## Effect of a miR-199a-3p mimic on proteins secreted by cultured mouse cardiac non-myocytes

miR-199a-3p is a microRNA that is raised in the hearts of mouse models of hypertrophic cardiomyopathy and is found mainly in cardiac non-myocytes rather than in cardiomyocytes. Primary mouse cardiac non-myocytes, mostly fibroblasts, were transfected with either a synthetic miR-199a-3p mimic or a control mimic. Their conditioned medium was then analysed by mass spectrometry to see how the microRNA changes the set of secreted and matrix proteins.

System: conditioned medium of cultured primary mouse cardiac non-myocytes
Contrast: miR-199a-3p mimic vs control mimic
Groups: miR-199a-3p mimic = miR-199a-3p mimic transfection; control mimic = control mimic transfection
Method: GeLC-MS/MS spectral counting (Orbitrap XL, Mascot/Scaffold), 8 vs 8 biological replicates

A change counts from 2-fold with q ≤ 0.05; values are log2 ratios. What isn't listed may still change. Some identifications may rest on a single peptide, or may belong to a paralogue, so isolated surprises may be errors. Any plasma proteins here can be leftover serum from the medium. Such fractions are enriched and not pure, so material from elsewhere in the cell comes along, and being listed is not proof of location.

Of 1076 proteins tested, 5 were higher and 4 lower in “miR-199a-3p mimic” than in “control mimic”.

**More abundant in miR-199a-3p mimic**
Thrombospondin-2 (THBS2): +3.9, 8/8 agree; Tetranectin (Clec3b): +2.7, 8/8 agree; Lactadherin (Mfge8): +2.7, 8/8 agree; Peptidyl-prolyl cis-trans isomerase FKBP10 (Fkbp10): +2.3, 8/8 agree; Collagen alpha-1(XIV) chain (Col14a1): +2.2, 8/8 agree.

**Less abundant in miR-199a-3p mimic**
Prolargin (Prelp): -2.0, 8/8 agree; Protein-lysine 6-oxidase (Lox): -2.0, 8/8 agree; Lysyl oxidase homolog 2 (Loxl2): -1.8, 8/8 agree; Protein KIAA1199 homolog (K1199_MOUSE): -1.6, 8/8 agree.

Thrombospondin-2, a matricellular protein linked to matrix assembly and fibrosis, shows by far the largest increase, accompanied by the collagen chaperone FKBP10, collagen XIV, tetranectin and lactadherin. Lysyl oxidase and its homolog LOXL2, the enzymes that cross-link collagen and elastin, are lower, as is the leucine-rich proteoglycan prolargin.